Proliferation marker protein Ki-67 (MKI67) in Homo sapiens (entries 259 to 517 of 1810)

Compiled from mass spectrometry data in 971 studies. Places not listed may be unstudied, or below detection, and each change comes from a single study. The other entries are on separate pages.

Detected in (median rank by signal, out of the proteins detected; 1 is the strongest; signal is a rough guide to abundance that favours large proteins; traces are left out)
OECM-1 cells — #1000 of 6700 (1 study)
22Rv1 cells — #920 of 5100 (9 studies, middle half 580 to 930)
K562 cells — #1000 of 6100 (21 studies, middle half 550 to 1300)
MOLM-13 cells — #900 of 4800 (4 studies, 550 to 1800)
SK-MEL-239 cells — #890 of 4700 (1 study)
DU145 cells — #1000 of 6200 (2 studies, 780 to 1300)
HL-60 cells — #890 of 4600 (6 studies, 64 to 3100)
PEO1 cells — #1000 of 6300 (1 study)
BJ-5ta cells — #1100 of 6400 (1 study)
SUP-T1 cells — #690 of 2700 (2 studies, 520 to 850)
HFFF-TERT fibroblasts (Homo sapiens with human cytomegalovirus) — #1000 of 5800 (1 study)
triple-negative breast cancer cells — #630 of 2300 (1 study)
RD cells — #1200 of 7700 (2 studies)
RH36 cells — #880 of 4300 (1 study)
MM.1S cells — #1000 of 5900 (7 studies, 45 to 3100)
ME-1 cells — #1000 of 5800 (1 study)
AMO-1 cells — #850 of 3900 (2 studies, 410 to 1300)
LPS141 cells — #1100 of 6600 (1 study)
HSB-2 cells — #790 of 3300 (1 study)
Flp-In 293 cells — #1200 of 7700 (1 study)
JeKo-1 cells — #1000 of 5500 (1 study)
THP-1 cells — #970 of 5000 (16 studies, middle half 320 to 1700)
Ramos cells — #930 of 4500 (5 studies, 850 to 2600)
MV4-11 cells — #1100 of 6300 (6 studies, 620 to 3000)
Mast97 cells — #1300 of 8700 (1 study)
BE(2)-C cells — #1000 of 5400 (2 studies, 960 to 1100)
HPNE cells — #980 of 4900 (1 study)
iPSC-derived cardiomyocyte differentiation culture — #930 of 4400 (1 study)
head and neck squamous cell carcinoma tumor — #1400 of 9200 (1 study)
MCF-7 cells — #1000 of 5200 (26 studies, middle half 470 to 1400)
NT2-D1 cells — #1000 of 4800 (1 study)
SCC-25 cells — #830 of 3300 (1 study)
SiHa cells (Homo sapiens with Human papillomavirus type 16) — #910 of 3900 (1 study)
Huh1 cells — #1100 of 5900 (2 studies, 360 to 1900)
MFM223 and MDA-MB-231 cells — #1200 of 6900 (1 study)
T47D cells — #1100 of 5200 (6 studies, 250 to 2000)
H441 cells — #1300 of 7600 (3 studies, 1200 to 1300)
RCC4 cells — #1200 of 6300 (1 study)
hematopoietic stem cells — #880 of 3500 (1 study)
glioma stem cells — #1300 of 7000 (3 studies, 1000 to 3200)
A2780 cells — #1300 of 7300 (3 studies, 830 to 2300)
UM-UC-3 cells — #980 of 4100 (2 studies, 210 to 1700)
urine — #550 of 1300 (2 studies, 420 to 670)
pancreatic cancer cell lines — #910 of 3500 (1 study)
prostate cancer cells — #1300 of 7100 (3 studies, 530 to 2100)
BT-474 cells — #1200 of 5800 (4 studies, 620 to 3300)
HSMM-C3 cells — #1000 of 4100 (1 study)
MOLT-4 cells — #1200 of 5600 (2 studies, 50 to 2400)
SK-MEL-2 cells — #1300 of 6600 (1 study)
podocytes — #870 of 2900 (1 study)
colon organoids — #1400 of 7500 (1 study)
H460 cells — #1100 of 4800 (2 studies, 470 to 1800)
SH-SY5Y cells — #1400 of 7500 (13 studies, middle half 960 to 2200)
HEK293T cells (Homo sapiens with Human immunodeficiency virus 2) — #500 of 890 (1 study)
Ewing sarcoma cells — #1400 of 7300 (1 study)
vertebra bone marrow — #1200 of 5400 (1 study)
SQ20B cells — #960 of 3200 (1 study)
EBC-1 cells — #1400 of 7100 (1 study)
low-grade serous ovarian carcinoma cell lines — #1200 of 5500 (1 study)
NCI-H1975 cells — #1300 of 5500 (2 studies, 840 to 1700)
pericytes — #1400 of 6500 (1 study)
LNCaP-abl cells — #740 of 1900 (1 study)
colorectal cancer organoids — #1400 of 6300 (2 studies, 61 to 2700)
LUHMES cells — #1200 of 4700 (2 studies)
T cells — #1100 of 4400 (5 studies, 120 to 1500)
NCI-H660 cells — #1700 of 9500 (1 study)
AGS cells — #1300 of 5300 (3 studies, 1100 to 1800)
RPE1 cells — #1100 of 3700 (4 studies, 610 to 3100)
hESC-derived organoids — #1600 of 7200 (1 study)
thyroid — #800 of 1900 (1 study)
PC-3 cells — #1400 of 5800 (8 studies, middle half 1100 to 2300)
HEK293T cells (Homo sapiens with Severe acute respiratory syndrome coronavirus 2) — #1300 of 5200 (1 study)
hCMEC/D3 cells — #1400 of 5500 (2 studies, 660 to 2100)
CD4+ CAR-T cells — #1300 of 5100 (1 study)
cancer-associated fibroblasts — #1500 of 6700 (2 studies, 480 to 2600)
EGI-1 cells — #1500 of 5800 (1 study)
OMM2.5 cells — #1100 of 3400 (1 study)
SNU-387 cells — #1500 of 6300 (2 studies, 330 to 2700)
LN-229 cells — #630 of 1100 (1 study)
intracellular in epithelial cells (Pseudomonas aeruginosa with Homo sapiens) — #1200 of 4200 (1 study)
HEL cells — #1400 of 5500 (1 study)
iPSC-derived midbrain progenitor cells — #1600 of 6700 (1 study)
pelvis bone marrow — #1400 of 5500 (1 study)
H9 embryonic stem cells — #1300 of 4600 (1 study)
liver sinusoidal endothelial cells — #1600 of 6800 (1 study)
CD34+ bone marrow cells — #1300 of 4100 (1 study)
A431 cells — #1800 of 8000 (2 studies, 1200 to 2400)
H1975 cells — #1100 of 3000 (1 study)
OV81.2 cells — #1800 of 7200 (1 study)
SaOS-2 cells — #1500 of 5400 (2 studies, 1000 to 2000)
pluripotent stem cells — #1600 of 5600 (1 study)
ARPE-19 cells — #1700 of 6600 (2 studies, 390 to 3000)
pancreatic ductal adenocarcinoma cells — #810 of 1400 (1 study)
VM-Cub-1 cells — #1000 of 2400 (1 study)
cholangiocytes — #1900 of 7500 (1 study)
CD8+ T cells — #1100 of 2600 (3 studies, 560 to 2000)
MKN cells — #1000 of 2200 (1 study)
NCI-H23 cells — #1600 of 5400 (2 studies, 1200 to 2000)
LN-18 cells — #1000 of 2300 (1 study)
Calu-3 cells — #1900 of 7400 (2 studies, 200 to 3600)
glioblastoma cells — #1600 of 5400 (4 studies, 110 to 7000)
PC-3 and PC-3M cells — #1100 of 2600 (1 study)
vertebra — #1700 of 5700 (1 study)
DAOY cells — #1700 of 5900 (2 studies, 1600 to 1900)
N/TERT keratinocytes — #1500 of 4700 (1 study)
NCI-H2030 cells — #1700 of 5600 (2 studies, 1600 to 1700)
LS174T cells — #1800 of 6000 (1 study)
kidney tubular epithelial cells — #2200 of 9200 (1 study)
B-ALL cells — #990 of 1800 (1 study)
VL-17A cells — #1800 of 6100 (1 study)
HFE cells — #950 of 1700 (1 study)
HCT-15 cells — #1800 of 5900 (2 studies, 880 to 2700)
skeletal muscle fibers — #1200 of 2800 (2 studies, 830 to 1700)
WM239A cells — #2000 of 7200 (1 study)
Merkel cell carcinoma xenograft tumor (Homo sapiens with Mus musculus) — #2400 of 11000 (1 study)
glioblastoma stem cells — #1300 of 2900 (2 studies, 920 to 1600)
MRC-5 cells — #1600 of 4700 (2 studies, 580 to 2700)
skull — #1600 of 4200 (2 studies, 1400 to 1700)
trophectoderm stem cells — #1300 of 3000 (1 study)
skin-derived mast cells — #1500 of 4100 (1 study)
SW1463 cells — #2200 of 8600 (1 study)
iPSC-derived neurons — #2000 of 6800 (4 studies, 860 to 2600)
SK-N-SH cells (Homo sapiens with Severe acute respiratory syndrome coronavirus 2) — #1700 of 4600 (1 study)
trophoblast stem cells — #1800 of 5200 (2 studies, 530 to 3000)
EA.hy926 cells — #2200 of 7900 (2 studies, 1000 to 3300)
HGEK-16 gingival keratinocytes — #1400 of 3100 (1 study)
LP-1 cells — #2200 of 8100 (1 study)
peripheral blood leukemia cells — #1900 of 5600 (3 studies, 1700 to 2200)
KURAMOCHI cells — #1800 of 5100 (1 study)
iPSC-derived cardiac cells — #2100 of 6800 (1 study)
WM-266-4 cells — #1200 of 2500 (1 study)
thymus — #1400 of 3100 (1 study)
OCI-AML3 cells — #1600 of 4300 (3 studies, 380 to 1800)
peripheral blood AML blasts — #1900 of 5500 (1 study)
NBL-S cells — #1600 of 3900 (1 study)
HPAC cells — #2000 of 6100 (1 study)
diffuse intrinsic pontine glioma cells — #1300 of 2600 (1 study)
QBI-293 cells — #2100 of 7000 (1 study)
RT-112 cells — #1300 of 2600 (1 study)
pelvis — #1900 of 5400 (1 study)
AsPC-1 cells — #1900 of 5300 (2 studies, 960 to 2800)
THP-1 macrophages (Homo sapiens with Vaccinia virus) — #2200 of 7200 (1 study)
ventricular zone — #1300 of 2600 (1 study)
HGEK-16 gingival keratinocytes (Homo sapiens with Aggregatibacter aphrophilus with Aggregatibacter actinomycetemcomitans) — #1500 of 3300 (1 study)
CHLA-266 cells — #1400 of 2700 (1 study)
DKFZ-BT40 cells — #2000 of 5600 (1 study)
PeTa cells — #1600 of 3700 (1 study)
neural stem cells — #2400 of 8400 (2 studies, 1400 to 3500)
transplanted colon organoids — #1800 of 4700 (1 study)
iPSC-derived cardiomyocytes — #2100 of 6100 (4 studies, 1400 to 4000)
PSN1 cells — #2500 of 8900 (1 study)
pleura — #2000 of 5500 (1 study)
KM12C cells — #2300 of 6800 (1 study)
HGEK-16 gingival keratinocytes (Homo sapiens with Aggregatibacter aphrophilus) — #1600 of 3300 (1 study)
epithelial cells — #1500 of 2900 (1 study)
SW1990 cells — #2300 of 7000 (1 study)
colorectal tumor — #2200 of 6100 (3 studies, 1100 to 2500)
iPSC-derived myoblasts — #2100 of 5700 (1 study)
colon — #2100 of 5600 (2 studies, 240 to 4000)
prostate tumor orthograft (Homo sapiens with Mus musculus) — #1500 of 3000 (1 study)
NUGC cells — #1300 of 2200 (1 study)
HGEK-16 gingival keratinocytes (Homo sapiens with Aggregatibacter actinomycetemcomitans) — #1600 of 3300 (1 study)
lentoid bodies — #2700 of 8700 (1 study)
HepG2 cells — #2200 of 6200 (17 studies, middle half 750 to 3200)
metastatic pancreatic ductal adenocarcinoma tumor — #2400 of 7000 (1 study)
NCI-H1650 cells — #1700 of 3300 (1 study)
A549-ACE2 cells (Homo sapiens with Severe acute respiratory syndrome-related coronavirus) — #2200 of 5700 (1 study)
H1944 cells — #1500 of 2700 (1 study)
acute myeloid leukemia cells — #1900 of 4300 (1 study)
HMy2.C1R cells — #2600 of 7700 (1 study)
WaGa cells (Homo sapiens with Merkel cell polyomavirus) — #1900 of 4200 (1 study)
CHP-212 cells — #1300 of 1900 (1 study)
SK-N-BE(2) cells — #2400 of 6600 (2 studies, 90 to 4700)
Huh7 xenograft tumor (Homo sapiens with Mus musculus) — #2000 of 4400 (1 study)
KARPAS-45 cells — #1700 of 3400 (1 study)
LX-2 cells — #2600 of 7300 (2 studies, 2300 to 2800)
THP-1 macrophages — #2200 of 5500 (5 studies, 1900 to 3800)
dermal fibroblasts — #2400 of 5800 (5 studies, 1200 to 4500)
pancreatic neuroendocrine neoplasm — #2600 of 7000 (1 study)
medulloblastoma — #2700 of 7700 (2 studies, 2000 to 3500)
esophagus — #2400 of 5800 (3 studies, 1900 to 3800)
induced neurons — #2400 of 5900 (3 studies, 2000 to 2900)
mesangial cells — #2600 of 6800 (1 study)
AC16 cells — #2500 of 6500 (2 studies, 1900 to 3100)
LOUCY cells — #1900 of 3600 (1 study)
LNCaP cells — #2500 of 6000 (5 studies, 1400 to 4400)
MRC-5 cells (Homo sapiens with Simian adenovirus Y25 with Severe acute respiratory syndrome coronavirus 2) — #2500 of 5900 (1 study)
SK-N-BE(2)-C cells — #2200 of 4700 (1 study)
umbilical vein endothelial cells — #2400 of 5600 (4 studies, 1300 to 4200)
brain endothelial cells — #3000 of 8500 (1 study)
HEK293A cells — #2200 of 4400 (1 study)
pluripotent stem cell-derived neurons — #2100 of 4100 (1 study)
HUVEC — #2900 of 7500 (4 studies, 1800 to 4300)
meibomian gland carcinoma cells — #2000 of 3800 (1 study)
NCI-H292 cells — #2600 of 6000 (1 study)
Huh-7 Lunet cells — #1700 of 2700 (1 study)
HFF-1 cells — #2800 of 7200 (2 studies, 1300 to 4400)
Panc 10.05 cells — #2500 of 5500 (1 study)
breast tumor — #2100 of 3700 (2 studies, 1600 to 2500)
OPM-2 cells — #3100 of 8100 (1 study)
RERF-LC-KJ cells — #2000 of 3300 (1 study)
proximal tubular epithelial cells — #2700 of 6400 (1 study)
RMG-1 cells — #1700 of 2500 (1 study)
NCH82 cells — #1800 of 2600 (1 study)
oral squamous cell carcinoma — #2400 of 4600 (1 study)
MEG-01 cells — #3000 of 7300 (2 studies, 1900 to 4200)
gingival fibroblasts (Homo sapiens with Human alphaherpesvirus 1) — #2600 of 5200 (1 study)
ALL-SIL cells — #2100 of 3300 (1 study)
SCaBER cells — #2600 of 5400 (1 study)
prostate cancer organoids — #3000 of 7100 (1 study)
choroid plexus organoids — #2900 of 6300 (1 study)
mammary xenograft tumor (Homo sapiens with Mus musculus) — #3300 of 8100 (1 study)
ACHN cells — #2100 of 3400 (1 study)
iPSC-derived podocytes — #2100 of 3400 (1 study)
brainstem organoids — #2000 of 3000 (1 study)
H226 cells — #2100 of 3100 (1 study)
tonsil — #2600 of 5000 (1 study)
iPSC-derived endothelial cells — #3100 of 6700 (1 study)
AML cells — #2900 of 5800 (4 studies, 48 to 4300)
aortic endothelial cells — #3500 of 8600 (1 study)
VCaP cells — #3000 of 6300 (2 studies, 2800 to 3200)
retinal pigment epithelium — #3200 of 7100 (1 study)
SK-HEP-1 cells — #2300 of 3600 (1 study)
A-498 cells — #2800 of 5300 (2 studies, 2000 to 3700)
patient-derived glioblastoma cells — #2500 of 4100 (1 study)
medulloblastoma tumor — #3600 of 8300 (1 study)
NLF cells — #2300 of 3600 (1 study)
soleus muscle — #3000 of 5800 (1 study)
skin fibroblasts — #2700 of 4500 (5 studies, 780 to 5200)
pancreatic stroma — #2900 of 5300 (1 study)
KGN cells — #2600 of 4100 (3 studies, 2000 to 2700)
BT40 cells — #2800 of 4600 (1 study)
colorectal adenoma — #3000 of 5200 (2 studies, 2500 to 3400)
blood neutrophils — #2600 of 4100 (2 studies, 2600 to 2700)
iPSC-derived macrophages — #3500 of 7200 (2 studies, 2500 to 4600)
ovarian carcinoma — #2800 of 4400 (1 study)
blastocyst — #3300 of 5800 (1 study)
colon goblet cells — #3500 of 6800 (1 study)
melanoma — #3700 of 7400 (2 studies, 3100 to 4300)
AML blasts — #3100 of 5000 (1 study)
dental pulp stem cells — #2900 of 4400 (1 study)
kidney endothelial cells — #4100 of 8500 (1 study)
brain microvascular endothelial cells — #3300 of 5300 (3 studies, 2800 to 3600)
ovarian tumor — #3900 of 7300 (3 studies, 1600 to 4600)
leukemic stem/progenitor cells — #4100 of 7800 (1 study)
valve interstitial cells — #4000 of 7600 (1 study)
double-positive cells — #3500 of 5800 (1 study)
cerebral organoids — #3600 of 6100 (5 studies, 1800 to 3900)
lung tumor — #3900 of 6800 (2 studies, 3500 to 4300)
iPSC-derived astrocytes — #4000 of 6900 (3 studies, 1800 to 4300)
mobilized peripheral blood CD34+ cells — #4400 of 8300 (1 study)
lung — #4800 of 9800 (2 studies, 4300 to 5300)
pancreas — #3900 of 6400 (1 study)
peripheral blood mononuclear cells — #3900 of 5900 (1 study)
synovial membrane — #4200 of 7000 (1 study)
telencephalic organoids — #3900 of 5900 (1 study)
placenta barrier model — #4300 of 7000 (1 study)
lung endothelial cells — #4700 of 8500 (1 study)
iPSC-derived retinal pigment epithelium — #4600 of 7600 (1 study)